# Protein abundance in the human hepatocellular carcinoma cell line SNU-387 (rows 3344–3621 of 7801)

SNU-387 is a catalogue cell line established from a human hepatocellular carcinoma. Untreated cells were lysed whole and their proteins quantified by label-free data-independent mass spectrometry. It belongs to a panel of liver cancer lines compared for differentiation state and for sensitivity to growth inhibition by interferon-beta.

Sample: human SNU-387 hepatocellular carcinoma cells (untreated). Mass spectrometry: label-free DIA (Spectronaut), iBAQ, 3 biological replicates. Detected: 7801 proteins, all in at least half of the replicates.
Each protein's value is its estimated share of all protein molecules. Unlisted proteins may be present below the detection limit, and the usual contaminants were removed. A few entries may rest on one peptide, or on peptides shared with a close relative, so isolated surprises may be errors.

gene	name	abundance (ppm)	seen in
BORCS6	BLOC-1-related complex subunit 6	10	3/3
TRIM56	E3 ubiquitin-protein ligase TRIM56	10	3/3
SARS2	Serine--tRNA ligase, mitochondrial	10	3/3
UXS1	UDP-glucuronic acid decarboxylase 1	10	3/3
EXOC8	Exocyst complex component 8	10	3/3
MGP	Matrix Gla protein	10	3/3
HIF1AN	Hypoxia-inducible factor 1-alpha inhibitor	10	3/3
WDR70	WD repeat-containing protein 70	10	3/3
PDS5A	Sister chromatid cohesion protein PDS5 homolog A	10	3/3
PLIN2	Perilipin-2	10	3/3
RABGEF1	Rab5 GDP/GTP exchange factor	10	3/3
CCDC134	Coiled-coil domain-containing protein 134	10	3/3
MFN2	Mitofusin-2	10	3/3
OGFOD1	Prolyl 3-hydroxylase OGFOD1	10	3/3
SDF2	Stromal cell-derived factor 2	10	3/3
PRRC2A	Protein PRRC2A	10	3/3
CRIPT	Cysteine-rich PDZ-binding protein	10	3/3
TNFRSF12A	Tumor necrosis factor receptor superfamily member 12A	10	3/3
MRPL57	Large ribosomal subunit protein mL63	10	3/3
NIT1	Deaminated glutathione amidase	10	3/3
TRIP12	E3 ubiquitin-protein ligase TRIP12	10	3/3
PRIM2	DNA primase large subunit	10	3/3
RAD1	Cell cycle checkpoint protein RAD1	10	3/3
EXOSC2	Exosome complex component RRP4	10	3/3
TAF4B	Transcription initiation factor TFIID subunit 4B	10	3/3
KIF11	Kinesin-like protein KIF11	10	3/3
POTEF	POTE ankyrin domain family member F	10	3/3
JUND	Transcription factor JunD	10	3/3
NMNAT1	Nicotinamide/nicotinic acid mononucleotide adenylyltransferase 1	10	3/3
NMT2	Glycylpeptide N-tetradecanoyltransferase 2	10	3/3
STAT6	Signal transducer and activator of transcription 6	10	3/3
LIG1	DNA ligase 1	10	3/3
MTARC2	Mitochondrial amidoxime reducing component 2	10	3/3
POP7	Ribonuclease P protein subunit p20	10	3/3
HDAC2	Histone deacetylase 2	10	3/3
GNL3L	Guanine nucleotide-binding protein-like 3-like protein	10	3/3
SCRN2	Secernin-2	10	3/3
ADH6	Alcohol dehydrogenase 6	10	3/3
MMS19	MMS19 nucleotide excision repair protein homolog	10	3/3
METAP1	Methionine aminopeptidase 1	10	3/3
USP15	Ubiquitin carboxyl-terminal hydrolase 15	10	3/3
TKFC	Triokinase/FMN cyclase	10	3/3
DECR2	Peroxisomal 2,4-dienoyl-CoA reductase [(3E)-enoyl-CoA-producing]	10	3/3
EIF4G3	Eukaryotic translation initiation factor 4 gamma 3	10	3/3
UBAP1	Ubiquitin-associated protein 1	10	3/3
TIMP1	Metalloproteinase inhibitor 1	10	3/3
RIPK1	Receptor-interacting serine/threonine-protein kinase 1	10	3/3
PNPLA6	Patatin-like phospholipase domain-containing protein 6	10	3/3
FHIP2A	FHF complex subunit HOOK interacting protein 2A	10	3/3
ASCC2	Activating signal cointegrator 1 complex subunit 2	10	3/3
RANBP9	Ran-binding protein 9	10	3/3
APBB1IP	Amyloid beta A4 precursor protein-binding family B member 1-interacting protein	10	3/3
CUL5	Cullin-5	10	3/3
NXT1	NTF2-related export protein 1	10	3/3
ATP6V1H	V-type proton ATPase subunit H	10	3/3
CCNK	Cyclin-K	10	3/3
TBC1D23	TBC1 domain family member 23	10	3/3
BRD4	Bromodomain-containing protein 4	10	3/3
SGSH	N-sulphoglucosamine sulphohydrolase	10	3/3
CEBPE	CCAAT/enhancer-binding protein epsilon	10	3/3
C19orf25	UPF0449 protein C19orf25	10	3/3
TBC1D17	TBC1 domain family member 17	10	3/3
ERAL1	GTPase Era, mitochondrial	10	3/3
TRAPPC2L	Trafficking protein particle complex subunit 2-like protein	10	3/3
STK39	STE20/SPS1-related proline-alanine-rich protein kinase	10	3/3
BRK1	Protein BRICK1	10	3/3
TMEM41B	Transmembrane protein 41B	10	3/3
CUL4A	Cullin-4A	10	3/3
BCL7C	B-cell CLL/lymphoma 7 protein family member C	10	3/3
PAPOLA	Poly(A) polymerase alpha	10	3/3
REPS1	RalBP1-associated Eps domain-containing protein 1	10	3/3
YME1L1	ATP-dependent zinc metalloprotease YME1L1	10	3/3
RING1	E3 ubiquitin-protein ligase RING1	10	3/3
CASP4	Caspase-4	10	3/3
PSMG4	Proteasome assembly chaperone 4	10	3/3
BRD8	Bromodomain-containing protein 8	9.9	3/3
RRAGB	Ras-related GTP-binding protein B	9.9	3/3
MRPS30	Large ribosomal subunit protein mL65	9.9	3/3
AGPAT1	1-acyl-sn-glycerol-3-phosphate acyltransferase alpha	9.9	3/3
TNS1	Tensin-1	9.9	3/3
GINS3	DNA replication complex GINS protein PSF3	9.9	3/3
KDELR3	ER lumen protein-retaining receptor 3	9.9	3/3
BLOC1S1	Biogenesis of lysosome-related organelles complex 1 subunit 1	9.9	3/3
COG4	Conserved oligomeric Golgi complex subunit 4	9.9	3/3
RAB33B	Ras-related protein Rab-33B	9.9	3/3
NDUFA7	NADH dehydrogenase [ubiquinone] 1 alpha subcomplex subunit 7	9.9	3/3
FAM32A	Protein FAM32A	9.9	3/3
CWF19L1	CWF19-like protein 1	9.9	3/3
RAF1	RAF proto-oncogene serine/threonine-protein kinase	9.9	3/3
IWS1	Protein IWS1 homolog	9.9	3/3
VRK2	Serine/threonine-protein kinase VRK2	9.9	3/3
PCID2	PCI domain-containing protein 2	9.9	3/3
PTER	N-acetyltaurine hydrolase	9.9	3/3
CHKA	Choline kinase alpha	9.8	3/3
DCAF7	DDB1- and CUL4-associated factor 7	9.8	3/3
LANCL2	LanC-like protein 2	9.8	3/3
SIN3A	Paired amphipathic helix protein Sin3a	9.8	3/3
ZNRF2	E3 ubiquitin-protein ligase ZNRF2	9.8	3/3
EEF2K	Eukaryotic elongation factor 2 kinase	9.8	3/3
CHUK	Inhibitor of nuclear factor kappa-B kinase subunit alpha	9.8	3/3
RHBDF1	Inactive rhomboid protein 1	9.8	3/3
TBCE	Tubulin-specific chaperone E	9.8	3/3
LSG1	Large subunit GTPase 1 homolog	9.8	3/3
XPA	DNA repair protein complementing XP-A cells	9.8	3/3
NUF2	Kinetochore protein Nuf2	9.8	3/3
POLD4	DNA polymerase delta subunit 4	9.8	3/3
DSG2	Desmoglein-2	9.8	3/3
ZC3H11A	Zinc finger CCCH domain-containing protein 11A	9.8	3/3
PIGK	GPI-anchor transamidase	9.8	3/3
RBM27	RNA-binding protein 27	9.8	3/3
CLIC3	Chloride intracellular channel protein 3	9.8	3/3
RPP30	Ribonuclease P protein subunit p30	9.8	3/3
ATG4B	Cysteine protease ATG4B	9.7	3/3
THOC2	THO complex subunit 2	9.7	3/3
ARHGEF12	Rho guanine nucleotide exchange factor 12	9.7	3/3
VPS26B	Vacuolar protein sorting-associated protein 26B	9.7	3/3
RHOT1	Mitochondrial Rho GTPase 1	9.7	3/3
STAT2	Signal transducer and activator of transcription 2	9.7	3/3
SMARCA2	SWI/SNF-related matrix-associated actin-dependent regulator of chromatin subfamily A member 2	9.7	3/3
MRPL20	Large ribosomal subunit protein bL20m	9.7	3/3
IFT81	Intraflagellar transport protein 81 homolog	9.7	3/3
COX7C	Cytochrome c oxidase subunit 7C, mitochondrial	9.7	3/3
CENPB	Major centromere autoantigen B	9.7	3/3
UNC119B	Protein unc-119 homolog B	9.7	3/3
POLR2A	DNA-directed RNA polymerase II subunit RPB1	9.7	3/3
SDSL	Serine dehydratase-like	9.7	3/3
RDH13	Retinol dehydrogenase 13	9.7	3/3
PLSCR4	Phospholipid scramblase 4	9.7	3/3
RHOT2	Mitochondrial Rho GTPase 2	9.7	3/3
WDR55	WD repeat-containing protein 55	9.7	3/3
NOC2L	Nucleolar complex protein 2 homolog	9.6	3/3
EXOSC3	Exosome complex component RRP40	9.6	3/3
TAOK3	Serine/threonine-protein kinase TAO3	9.6	3/3
STRIP1	Striatin-interacting protein 1	9.6	3/3
GINS2	DNA replication complex GINS protein PSF2	9.6	3/3
C1QTNF3	Complement C1q tumor necrosis factor-related protein 3	9.6	3/3
MON2	Protein MON2 homolog	9.6	3/3
VPS33B	Vacuolar protein sorting-associated protein 33B	9.6	3/3
VPS26C	Vacuolar protein sorting-associated protein 26C	9.6	3/3
AARS2	Alanine--tRNA ligase, mitochondrial	9.5	3/3
NPTN	Neuroplastin	9.5	3/3
RRAGC	Ras-related GTP-binding protein C	9.5	3/3
STX16	Syntaxin-16	9.5	3/3
GTF3C5	General transcription factor 3C polypeptide 5	9.5	3/3
WIPI2	WD repeat domain phosphoinositide-interacting protein 2	9.5	3/3
TCAF1	TRPM8 channel-associated factor 1	9.5	3/3
SLC35E1	Solute carrier family 35 member E1	9.5	3/3
NECAP1	Adaptin ear-binding coat-associated protein 1	9.5	3/3
NAA25	N-alpha-acetyltransferase 25, NatB auxiliary subunit	9.5	3/3
UBE3C	Ubiquitin-protein ligase E3C	9.5	3/3
MRPL55	Large ribosomal subunit protein mL55	9.5	3/3
UXT	Protein UXT	9.4	3/3
NEDD1	Protein NEDD1	9.4	3/3
RASA3	Ras GTPase-activating protein 3	9.4	3/3
CWC27	Spliceosome-associated protein CWC27 homolog	9.4	3/3
MSRA	Mitochondrial peptide methionine sulfoxide reductase	9.4	3/3
AQR	RNA helicase aquarius	9.4	3/3
CDC42EP2	Cdc42 effector protein 2	9.4	3/3
UAP1L1	UDP-N-acetylhexosamine pyrophosphorylase-like protein 1	9.4	3/3
GUSB	Beta-glucuronidase	9.4	3/3
OSBPL8	Oxysterol-binding protein-related protein 8	9.4	3/3
POFUT2	GDP-fucose protein O-fucosyltransferase 2	9.4	3/3
NGDN	Neuroguidin	9.4	3/3
HSBP1	Heat shock factor-binding protein 1	9.4	3/3
MAN2A1	Alpha-mannosidase 2	9.4	3/3
MTHFS	5-formyltetrahydrofolate cyclo-ligase	9.4	3/3
MYO18A	Unconventional myosin-XVIIIa	9.4	3/3
VHL	von Hippel-Lindau disease tumor suppressor	9.3	3/3
PPIG	Peptidyl-prolyl cis-trans isomerase G	9.3	3/3
TATDN1	Deoxyribonuclease TATDN1	9.3	3/3
PDLIM2	PDZ and LIM domain protein 2	9.3	3/3
EIF2S3B	Eukaryotic translation initiation factor 2 subunit 3B	9.3	3/3
GHDC	GH3 domain-containing protein	9.3	3/3
ZFYVE19	Abscission/NoCut checkpoint regulator	9.3	3/3
HK2	Hexokinase-2	9.3	3/3
NFS1	Cysteine desulfurase	9.3	3/3
TARS2	Threonine--tRNA ligase, mitochondrial	9.3	3/3
DIS3L2	DIS3-like exonuclease 2	9.3	3/3
TPRG1L	Tumor protein p63-regulated gene 1-like protein	9.3	3/3
PGK2	Phosphoglycerate kinase 2	9.3	3/3
IGF2	Insulin-like growth factor 2	9.3	3/3
EOGT	EGF domain-specific O-linked N-acetylglucosamine transferase	9.3	3/3
EIPR1	EARP and GARP complex-interacting protein 1	9.3	3/3
CDK9	Cyclin-dependent kinase 9	9.3	3/3
ATP2C1	Calcium-transporting ATPase type 2C member 1	9.2	3/3
NOL6	Nucleolar protein 6	9.2	3/3
PTPRE	Receptor-type tyrosine-protein phosphatase epsilon	9.2	3/3
SELENOI	Ethanolaminephosphotransferase 1	9.2	3/3
RAB31	Ras-related protein Rab-31	9.2	3/3
NUDCD1	NudC domain-containing protein 1	9.2	3/3
SMARCC1	SWI/SNF complex subunit SMARCC1	9.2	3/3
OCRL	Inositol polyphosphate 5-phosphatase OCRL	9.2	3/3
ERI3	ERI1 exoribonuclease 3	9.2	3/3
CMC2	COX assembly mitochondrial protein 2 homolog	9.2	3/3
IRF2BPL	Probable E3 ubiquitin-protein ligase IRF2BPL	9.2	3/3
FCHO2	F-BAR domain only protein 2	9.2	3/3
CALCOCO2	Calcium-binding and coiled-coil domain-containing protein 2	9.2	3/3
OPA3	Optic atrophy 3 protein	9.1	3/3
SCPEP1	Retinoid-inducible serine carboxypeptidase	9.1	3/3
HTATSF1	17S U2 SnRNP complex component HTATSF1	9.1	3/3
ELAC2	Zinc phosphodiesterase ELAC protein 2	9.1	3/3
FHL2	Four and a half LIM domains protein 2	9.1	3/3
OXA1L	Mitochondrial inner membrane protein OXA1L	9.1	3/3
UBE3A	Ubiquitin-protein ligase E3A	9.1	3/3
USP8	Ubiquitin carboxyl-terminal hydrolase 8	9.1	3/3
PLCG1	1-phosphatidylinositol 4,5-bisphosphate phosphodiesterase gamma-1	9.1	3/3
C1orf52	UPF0690 protein C1orf52	9.1	3/3
UBR7	Putative E3 ubiquitin-protein ligase UBR7	9.1	3/3
NEK9	Serine/threonine-protein kinase Nek9	9.1	3/3
TBK1	Serine/threonine-protein kinase TBK1	9.1	3/3
IQSEC1	IQ motif and SEC7 domain-containing protein 1	9.1	3/3
LYSMD2	LysM and putative peptidoglycan-binding domain-containing protein 2	9.1	3/3
LAMB1	Laminin subunit beta-1	9.1	3/3
NMD3	60S ribosomal export protein NMD3	9	3/3
TTC4	Tetratricopeptide repeat protein 4	9	3/3
PRPF38B	Pre-mRNA-splicing factor 38B	9	3/3
MDC1	Mediator of DNA damage checkpoint protein 1	9	3/3
WTAP	Pre-mRNA-splicing regulator WTAP	9	3/3
NEMF	Ribosome quality control complex subunit NEMF	9	3/3
ERLEC1	Endoplasmic reticulum lectin 1	9	3/3
MEAK7	MTOR-associated protein MEAK7	9	3/3
FMR1	Fragile X messenger ribonucleoprotein 1	9	3/3
MYO1E	Unconventional myosin-Ie	9	3/3
LEO1	RNA polymerase-associated protein LEO1	9	3/3
NADSYN1	Glutamine-dependent NAD(+) synthetase	9	3/3
HSPB8	Heat shock protein beta-8	9	3/3
UBTD1	Ubiquitin domain-containing protein 1	9	3/3
GGA2	ADP-ribosylation factor-binding protein GGA2	9	3/3
SRGAP2	SLIT-ROBO Rho GTPase-activating protein 2	9	3/3
SCYL2	SCY1-like protein 2	9	3/3
MALT1	Mucosa-associated lymphoid tissue lymphoma translocation protein 1	9	3/3
STXBP1	Syntaxin-binding protein 1	9	3/3
TIMM22	Mitochondrial import inner membrane translocase subunit Tim22	9	3/3
BET1L	BET1-like protein	9	3/3
OLFML2A	Olfactomedin-like protein 2A	8.9	3/3
PDCD1LG2	Programmed cell death 1 ligand 2	8.9	3/3
METAP2	Methionine aminopeptidase 2	8.9	3/3
CEBPB	CCAAT/enhancer-binding protein beta	8.9	3/3
DHX36	ATP-dependent DNA/RNA helicase DHX36	8.9	3/3
MRPS5	Small ribosomal subunit protein uS5m	8.9	3/3
NSL1	Kinetochore-associated protein NSL1 homolog	8.9	3/3
MTFP1	Mitochondrial fission process protein 1	8.9	3/3
ABLIM3	Actin-binding LIM protein 3	8.9	3/3
UBL7	Ubiquitin-like protein 7	8.9	3/3
CSNK1D	Casein kinase I isoform delta	8.9	3/3
PRPF39	Pre-mRNA-processing factor 39	8.9	3/3
ATP13A1	Endoplasmic reticulum transmembrane helix translocase	8.9	3/3
SELENOM	Selenoprotein M	8.9	3/3
POLR2J	DNA-directed RNA polymerase II subunit RPB11-a	8.9	3/3
UNG	Uracil-DNA glycosylase	8.9	3/3
NFIC	Nuclear factor 1 C-type	8.9	3/3
DNM1	Dynamin-1	8.9	3/3
KDM1A	Lysine-specific histone demethylase 1A	8.9	3/3
ARMC1	Armadillo repeat-containing protein 1	8.8	3/3
DHX8	ATP-dependent RNA helicase DHX8	8.8	3/3
GMDS	GDP-mannose 4,6 dehydratase	8.8	3/3
AXL	Tyrosine-protein kinase receptor UFO	8.8	3/3
CBR4	3-oxoacyl-[acyl-carrier-protein] reductase	8.8	3/3
NAA20	N-alpha-acetyltransferase 20	8.8	3/3
TXLNG	Gamma-taxilin	8.8	3/3
DCAF16	DDB1- and CUL4-associated factor 16	8.8	3/3
ARAF	Serine/threonine-protein kinase A-Raf	8.8	3/3
BAD	Bcl2-associated agonist of cell death	8.8	3/3
OAS3	2'-5'-oligoadenylate synthase 3	8.8	3/3
COG8	Conserved oligomeric Golgi complex subunit 8	8.8	3/3
LRP1	Prolow-density lipoprotein receptor-related protein 1	8.8	3/3
GEM	GTP-binding protein GEM	8.8	3/3
BUD23	18S rRNA (guanine-N(7))-methyltransferase	8.8	3/3
NDUFB7	NADH dehydrogenase [ubiquinone] 1 beta subcomplex subunit 7	8.8	3/3
ICMT	Protein-S-isoprenylcysteine O-methyltransferase	8.8	3/3
ODR4	Protein odr-4 homolog	8.8	3/3
DESI1	Desumoylating isopeptidase 1	8.8	2/3
CYRIA	CYFIP-related Rac1 interactor A	8.7	3/3
CEP43	Centrosomal protein 43	8.7	3/3
GGCX	Vitamin K-dependent gamma-carboxylase	8.7	3/3
METTL14	N(6)-adenosine-methyltransferase non-catalytic subunit METTL14	8.7	3/3
DENND1A	DENN domain-containing protein 1A	8.7	3/3
SYF2	Pre-mRNA-splicing factor SYF2	8.7	3/3